## Mus musculus Peptidyl-prolyl cis-trans isomerase-like 1 (Ppil1) (entries 1 to 166 of 332)

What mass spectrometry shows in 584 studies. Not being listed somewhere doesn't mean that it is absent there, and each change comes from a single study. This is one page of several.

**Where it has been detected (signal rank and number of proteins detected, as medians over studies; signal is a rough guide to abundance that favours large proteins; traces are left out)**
- pancreatic cancer cells	rank 300 of 7100 (1 study)
- pancreatic cancer organoids	rank 360 of 5100 (1 study)
- orthotopic ovarian tumor	rank 210 of 930 (1 study)
- activated splenocytes	rank 510 of 5000 (1 study)
- pluripotent stem cells	rank 840 of 7000 (1 study)
- RIL-175 cells	rank 480 of 1900 (1 study)
- T cells	rank 890 of 6100 (3 studies, 820 to 1500)
- CGR8 cells	rank 900 of 6000 (1 study)
- IMG microglial cells	rank 1000 of 7700 (2 studies, 840 to 1200)
- Pfa1 cells	rank 760 of 4100 (1 study)
- mammary xenograft tumor (Homo sapiens with Mus musculus)	rank 1100 of 8100 (1 study)
- hematopoietic progenitor cells	rank 1000 of 6600 (1 study)
- small cell lung cancer cells	rank 970 of 5700 (1 study)
- bone marrow pro/pre-B cells	rank 830 of 4200 (1 study)
- γδT17 cells	rank 1000 of 6100 (1 study)
- mIMCD-3 cells	rank 960 of 5100 (2 studies, 600 to 1300)
- pancreatic epithelial cells	rank 990 of 5400 (1 study)
- neocortex	rank 990 of 5100 (1 study)
- Hoxb8 progenitor cells	rank 970 of 4800 (1 study)
- pre-B cells	rank 770 of 3000 (2 studies, 460 to 1100)
- neural progenitor cells	rank 960 of 4600 (2 studies, 820 to 1100)
- Hepa 1-6 cells	rank 1100 of 6100 (2 studies, 640 to 1600)
- thymus	rank 1300 of 7800 (3 studies, 1200 to 2700)
- blood basophils	rank 880 of 3700 (1 study)
- head	rank 1100 of 5800 (1 study)
- small intestine	rank 1200 of 6000 (2 studies, 780 to 1500)
- spermatogonia	rank 1100 of 5900 (2 studies, 1000 to 1200)
- lymph node T cells	rank 1200 of 7000 (1 study)
- retinal progenitor cells	rank 1000 of 4700 (1 study)
- mini-oocytes	rank 1200 of 6000 (1 study)
- CD4+ T cells	rank 1200 of 6600 (8 studies, middle half 870 to 1300)
- CD8+ T cells	rank 1200 of 6500 (14 studies, middle half 870 to 1700)
- spermatocytes	rank 1300 of 7000 (1 study)
- reticulocytes	rank 760 of 2500 (1 study)
- forearm bone	rank 1200 of 6400 (1 study)
- cardiac outflow tract	rank 1200 of 6200 (1 study)
- large intestine	rank 1300 of 7300 (1 study)
- splenic red pulp macrophages	rank 1300 of 6400 (1 study)
- posterior presomitic mesoderm	rank 1400 of 7400 (1 study)
- neuroblastoma tumor	rank 1500 of 8200 (2 studies, 1100 to 1800)
- anterior presomitic mesoderm	rank 1400 of 7500 (1 study)
- embryonic stem cells	rank 1200 of 5000 (25 studies, middle half 830 to 1300)
- marginal zone B cells	rank 1200 of 4900 (1 study)
- splenic marginal zone B cells	rank 1200 of 4900 (1 study)
- kidney glomerulus	rank 1600 of 8800 (1 study)
- neural retina	rank 1400 of 6200 (2 studies, 1300 to 1400)
- neural stem cells	rank 1100 of 4000 (3 studies, 940 to 1700)
- bone marrow monocytes	rank 1100 of 4100 (1 study)
- bone marrow neutrophils	rank 1100 of 3700 (2 studies, 820 to 1300)
- leukemia stem cells	rank 1400 of 6100 (2 studies, 870 to 1900)
- hepatoma cells	rank 1600 of 8600 (1 study)
- pelvis	rank 1400 of 6100 (1 study)
- lung adenocarcinoma cells	rank 1300 of 5500 (1 study)
- femur	rank 1400 of 6200 (1 study)
- embryonic fibroblasts	rank 1300 of 5500 (23 studies, middle half 1000 to 2000)
- somites	rank 1600 of 7500 (1 study)
- BV-2 cells	rank 1400 of 6200 (3 studies, 1200 to 1700)
- kidney medullary cells	rank 1200 of 4200 (1 study)
- B cells	rank 1400 of 6000 (3 studies, 1200 to 4300)
- BMA3.1A7 cells	rank 1400 of 5500 (1 study)
- J774A.1 cells	rank 1400 of 5900 (1 study)
- spleen B cells	rank 1400 of 5900 (2 studies, 1100 to 1800)
- calvaria	rank 1300 of 4600 (1 study)
- LM3 cells	rank 1400 of 5800 (1 study)
- gastruloids	rank 1300 of 5000 (1 study)
- spleen	rank 1500 of 6600 (11 studies, middle half 1400 to 2000)
- intestinal epithelial cells	rank 1600 of 7300 (1 study)
- AML12 cells	rank 1200 of 4100 (3 studies, 620 to 1300)
- cortical neurons	rank 1400 of 5500 (7 studies, 1000 to 2000)
- intestinal organoids	rank 1300 of 4600 (3 studies, 1100 to 1800)
- cytotoxic T cells	rank 1600 of 6600 (5 studies, 950 to 2000)
- MPC3 cells	rank 980 of 2500 (1 study)
- stomach	rank 1700 of 7700 (3 studies, 1600 to 1900)
- primary myoblasts	rank 1400 of 5000 (2 studies, 910 to 1900)
- fibroblasts	rank 1600 of 6400 (2 studies, 1400 to 1800)
- peritoneal exudate cells	rank 1400 of 4700 (1 study)
- blood progenitor cells	rank 1800 of 8300 (1 study)
- peritoneal mast cells	rank 1400 of 4700 (1 study)
- iKras PDAC cells	rank 1400 of 5100 (1 study)
- renal proximal tubule cells	rank 910 of 2000 (1 study)
- EpH4 cells	rank 860 of 1800 (1 study)
- immortalized macrophages	rank 1400 of 4900 (1 study)
- embryo head	rank 1800 of 7400 (1 study)
- lung tumor	rank 1400 of 5000 (2 studies, 1400 to 1500)
- full-grown oocytes	rank 1300 of 3800 (2 studies, 730 to 1800)
- embryo	rank 1500 of 5400 (2 studies, 1100 to 1900)
- activated T cells	rank 980 of 2300 (1 study)
- thoracic aorta	rank 1800 of 7900 (1 study)
- Hoxb8-derived macrophages	rank 1500 of 5100 (2 studies, 1300 to 1700)
- bone marrow inflammatory monocytes	rank 1700 of 6700 (1 study)
- CLU177 cells	rank 1300 of 4100 (1 study)
- Hoxb8-FL cells	rank 1100 of 2600 (1 study)
- RAW264.7 cells	rank 1500 of 5100 (4 studies, 1100 to 1800)
- hematopoietic stem cells	rank 1500 of 4900 (2 studies, 600 to 2400)
- skin	rank 1600 of 5500 (2 studies, 1500 to 1700)
- rod photoreceptors	rank 700 of 1100 (1 study)
- inhibitory forebrain neurons	rank 1300 of 3800 (1 study)
- bone marrow	rank 1700 of 6200 (3 studies, 1600 to 2400)
- intestine	rank 1700 of 6000 (4 studies, 1000 to 2600)
- activated B cells	rank 1900 of 7800 (2 studies, 1700 to 2100)
- natural killer cells	rank 1500 of 4600 (2 studies, 940 to 2000)
- muscle stem cells	rank 1700 of 5900 (2 studies, 1600 to 1800)
- round spermatids	rank 1700 of 6100 (2 studies, 1600 to 1900)
- Hoxb8-derived neutrophils	rank 1400 of 3900 (1 study)
- embryonic cerebral cortex	rank 1800 of 6200 (2 studies, 1600 to 1900)
- bone marrow-derived dendritic cells	rank 1200 of 2900 (2 studies, 1000 to 1400)
- ovary	rank 1900 of 6900 (2 studies, 1800 to 2000)
- colon epithelium (Mus musculus with Citrobacter rodentium)	rank 1800 of 6300 (1 study)
- right ventricle	rank 1600 of 4900 (3 studies, 1300 to 2000)
- AML cells	rank 1700 of 5600 (1 study)
- 3T3-L1 adipocytes	rank 1100 of 2200 (1 study)
- mast cells	rank 1900 of 6600 (1 study)
- calvarial osteoblasts	rank 1600 of 4800 (1 study)
- immortalized bone marrow-derived macrophages	rank 1500 of 3900 (4 studies, 1100 to 1600)
- cone photoreceptors	rank 780 of 1100 (1 study)
- spleen T cells	rank 1300 of 3300 (1 study)
- jejunum	rank 1700 of 5400 (3 studies, 1100 to 2400)
- synovial fluid cells	rank 1300 of 3100 (1 study)
- C2C12 myoblasts	rank 980 of 1700 (1 study)
- glomeruli	rank 2300 of 9700 (1 study)
- cancer-associated fibroblasts	rank 1800 of 5500 (1 study)
- skin fibroblasts	rank 1700 of 5400 (1 study)
- mammary tumor cells	rank 1300 of 2800 (2 studies)
- Th2 cells	rank 2000 of 7200 (2 studies, 690 to 3400)
- induced regulatory T cells	rank 1500 of 3800 (1 study)
- Neuro-2a cells	rank 2000 of 6900 (3 studies, 1600 to 2100)
- paw skin	rank 2000 of 6900 (2 studies, 1800 to 2200)
- cultured microglia	rank 2000 of 7000 (1 study)
- back skin	rank 1500 of 3600 (1 study)
- preMegE bone marrow progenitors	rank 1600 of 4200 (1 study)
- cortical thymic epithelial cells	rank 1300 of 2900 (1 study)
- GT1-7 cells	rank 1500 of 3700 (1 study)
- cerebellum	rank 1800 of 5500 (9 studies, middle half 1500 to 1800)
- testis	rank 1900 of 5900 (7 studies, 1200 to 2300)
- right atrium	rank 1800 of 5500 (2 studies, 1300 to 2400)
- retina	rank 1600 of 4500 (12 studies, middle half 1100 to 1900)
- lens	rank 1400 of 3100 (2 studies, 1200 to 1500)
- lens fiber cells	rank 1200 of 2300 (1 study)
- spinal cord macrophages	rank 2300 of 8400 (1 study)
- blastocyst	rank 1600 of 4400 (3 studies, 1300 to 3000)
- gonadal adipose tissue	rank 2000 of 6400 (1 study)
- bone marrow-derived dendritic cells (Mus musculus with Murine coronavirus)	rank 1300 of 2600 (1 study)
- bone marrow-derived macrophages	rank 1800 of 5100 (9 studies, middle half 1600 to 2100)
- Paneth cells (Mus musculus with Salmonella enterica)	rank 1700 of 4600 (1 study)
- left ventricle	rank 1800 of 4900 (4 studies, 1400 to 2200)
- peritoneal macrophages	rank 2100 of 6800 (1 study)
- glomerulus	rank 2000 of 6300 (3 studies, 1600 to 4100)
- brainstem	rank 1800 of 5000 (2 studies, 1600 to 2000)
- preCFU-E bone marrow progenitors	rank 1700 of 4400 (1 study)
- Ba/F3 cells	rank 1800 of 4900 (3 studies, 1800 to 3200)
- morula	rank 1500 of 3300 (3 studies, 840 to 2600)
- pancreatic islets	rank 2400 of 8400 (3 studies, 2300 to 5400)
- cerebrospinal fluid	rank 1400 of 2800 (1 study)
- N9 microglia	rank 2100 of 6300 (1 study)
- preosteoclasts	rank 1900 of 5600 (1 study)
- cortical GFP-negative cells	rank 1600 of 3900 (2 studies, 1600 to 1700)
- left atrium	rank 1900 of 5300 (2 studies, 1400 to 2500)
- sperm	rank 1600 of 3800 (2 studies)
- microglia	rank 2100 of 6100 (8 studies, middle half 1600 to 2400)
- Paneth cells	rank 1800 of 4600 (1 study)
- liver-recruited macrophages	rank 1800 of 4600 (1 study)
- lung	rank 2100 of 6300 (15 studies, middle half 1700 to 2600)
- naive CD4+ T cells	rank 1500 of 3100 (1 study)
- Th17 cells	rank 1800 of 4600 (2 studies, 1300 to 2300)
- tail tendon	rank 1300 of 2300 (1 study)
- LLC cells	rank 2000 of 5500 (1 study)